Dap – Death-associated protein 1 in Rattus norvegicus [Q9QX67]

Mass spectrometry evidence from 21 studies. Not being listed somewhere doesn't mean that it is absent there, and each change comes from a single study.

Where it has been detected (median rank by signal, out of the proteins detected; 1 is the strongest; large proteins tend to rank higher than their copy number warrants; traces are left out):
- liver microtissues	#430 of 880 (1 study)
- bone marrow mesenchymal stromal cells	#1800 of 7300 (1 study)
- RCS cells	#1300 of 3400 (1 study)
- submandibular gland	#1500 of 4700 (1 study)
- liver	#1600 of 3700 (5 studies, 630 to 3600)
- INS-1 832/13 cells	#2100 of 3200 (1 study)
- neurointermediate lobe of pituitary	#3500 of 7400 (2 studies, 3400 to 3600)
- cardiomyocytes	#3400 of 5500 (1 study)
- INS-1E cells	#3600 of 6300 (2 studies, 1500 to 5700)
- heart	#3800 of 6400 (3 studies, 1200 to 4100)
- cultured neuronal cells	#3800 of 6300 (1 study)

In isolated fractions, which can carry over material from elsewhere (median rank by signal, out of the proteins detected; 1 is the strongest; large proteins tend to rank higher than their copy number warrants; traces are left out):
- INS-1E cells, cytoplasm	#2000 of 6800 (1 study)

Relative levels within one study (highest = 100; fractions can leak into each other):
- fractions of INS-1E cells: cytoplasm 100, whole 15, membranes 4

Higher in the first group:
- NHE6 knockout vs wild type, in hippocampus of 8.5-month-old male rats: 1.5-fold (n=7)

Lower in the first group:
- 3D spheroid culture vs 2D monolayer culture, in primary cells from DMBA-induced mammary tumours of female Wistar rats, expanded in culture: 1.9-fold (n=5)

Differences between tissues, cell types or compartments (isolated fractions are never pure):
- defect callus with scaffold vs contralateral bone, diabetic rats, 21 days, in femoral bone tissue of rats: 2.5-fold higher (n=4)
- cytoplasm vs total lysate, in Rattus norvegicus INS-1E cells: 4.6-fold higher (n=3)

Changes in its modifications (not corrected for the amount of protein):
- S3 phosphorylation (Q9QX67): hyperosmotic stress vs untreated, in differentiated rat L6 myotubes: 1.8-fold higher (n=3)